**Neurospora crassa Proteasome component C5 (pcb-6)**

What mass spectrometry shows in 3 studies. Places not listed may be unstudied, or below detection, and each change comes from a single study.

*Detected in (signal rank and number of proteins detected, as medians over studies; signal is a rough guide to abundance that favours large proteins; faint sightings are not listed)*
  cultured cells [no. 590 of 3200 (2 studies, 440 to 740)]
  mycelium [no. 890 of 3600 (1 study)]
  conidia [no. 930 of 3600 (1 study)]